PPOX1, Protoporphyrinogen oxidase 1, chloroplastic, Arabidopsis thaliana [P55826]

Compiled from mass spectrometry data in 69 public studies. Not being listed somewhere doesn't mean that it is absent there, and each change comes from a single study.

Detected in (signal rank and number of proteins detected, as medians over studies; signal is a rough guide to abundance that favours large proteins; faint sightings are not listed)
* leaf epidermis (Arabidopsis thaliana with Fusarium graminearum): #640 of 3600 (1 study)
* shoot: #680 of 4100 (6 studies, 400 to 1800)
* seedling: #760 of 3900 (20 studies, middle half 640 to 940)
* leaf: #640 of 2300 (16 studies, middle half 410 to 830)
* rosette: #790 of 2500 (5 studies, 380 to 1100)
* leaf epidermis: #980 of 3700 (1 study)
* whole plant: #1100 of 4600 (5 studies, 570 to 2600)
* seed: #1100 of 4600 (2 studies, 960 to 1300)
* seedling (Arabidopsis thaliana with Actinacidiphila cocklensis): #910 of 2400 (1 study)
* seedling (Arabidopsis thaliana with Actinacidiphila bryophytorum): #980 of 2400 (1 study)
* cell suspension culture: #1400 of 4800 (1 study)
* mature pollen: #1700 of 3700 (1 study)
* root: #2500 of 7600 (3 studies, 2500 to 2700)
* dry seed: #1900 of 2800 (1 study)
* cultured cells: #1900 of 2800 (1 study)

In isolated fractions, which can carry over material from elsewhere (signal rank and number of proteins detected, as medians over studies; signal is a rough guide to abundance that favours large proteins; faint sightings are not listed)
* leaf, chloroplasts: #90 of 1400 (1 study)
* leaf, thylakoid BN-PAGE band 1: #78 of 460 (1 study)
* shoot, thylakoids: #210 of 2600 (1 study)
* thylakoid, stroma lamellae: #83 of 410 (1 study)
* leaf, thylakoid membranes: #140 of 1100 (3 studies, 88 to 190)
* leaf, thylakoid BN-PAGE band 3: #88 of 380 (1 study)
* chloroplasts: #340 of 3700 (1 study)

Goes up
* 48 h vs 26 h after imbibition — seeds of Arabidopsis thaliana Col-0 — 1.9× (n=3)
* imbibed (48 h) vs after-ripened seeds, monosomal fraction — seeds of Arabidopsis thaliana accession Col-0 — 5.8× (n=3)
* imbibed (48 h) vs freshly harvested seeds, polysomal fraction — seeds of Arabidopsis thaliana accession Col-0 — 3.2× (n=3)
* clpc1 mutant vs wild type — seedlings of Arabidopsis thaliana Col-0 — 1.6× (n=3)
* 24 h white light vs 0 h (etiolated) — whole seedlings of Arabidopsis thaliana Col-0 grown 3 days in the dark — 3× (n=3)
* 48 h white light vs 0 h (etiolated) — whole seedlings of Arabidopsis thaliana Col-0 grown 3 days in the dark — 3.2× (n=3)
* 72 h white light vs 0 h (etiolated) — whole seedlings of Arabidopsis thaliana Col-0 grown 3 days in the dark — 3.4× (n=3)
* 96 h white light vs 0 h (etiolated) — whole seedlings of Arabidopsis thaliana Col-0 grown 3 days in the dark — 3.2× (n=3)
* carbon starvation vs control with carbon, in atg5 knockout — Arabidopsis thaliana plants — 2.7× (n=4)
* carbon starvation vs control with carbon, in atg8 nine-gene mutant — Arabidopsis thaliana plants — 2.1× (n=4)

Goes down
* combined high light and chilling stress (72 h) vs control conditions, in Col-0 — rosette leaves of Arabidopsis thaliana Col-0 plants — 1.6× (n=3)
* Cvi-0 vs Col-0, imbibed seeds, monosomal fraction — seeds of Arabidopsis thaliana accession Cvi-0 vs seeds of Arabidopsis thaliana accession Col-0 — 3.3× (n=3)
* Cvi-0 vs Col-0, imbibed seeds, polysomal fraction — seeds of Arabidopsis thaliana accession Cvi-0 vs seeds of Arabidopsis thaliana accession Col-0 — 2.5× (n=3)
* 150 mM NaCl for 2 days vs untreated, in Col-0 — seedlings of Arabidopsis thaliana Col-0 — 1.8× (n=3)
* lincomycin vs untreated, in Col-0 — 6-day-old Arabidopsis thaliana Col-0 seedlings — 3.7× (n=3)
* lincomycin vs untreated, in gun1-102 mutant — 6-day-old Arabidopsis thaliana gun1-102 mutant seedlings — 3.4× (n=3)

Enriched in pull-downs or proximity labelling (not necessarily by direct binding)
* SWP73A-YFP pull-down vs YFP-only control — anti-GFP pull-downs from three-week-old Arabidopsis thaliana plants — 4.2× (n=6)
* SWP73B-YFP pull-down vs YFP-only control — anti-GFP pull-downs from three-week-old Arabidopsis thaliana plants — 3.4× (n=6)
* 5PCP-InsP5 bead pull-down vs control beads — shoots of 3-week-old Arabidopsis thaliana seedlings — 21× (n=2)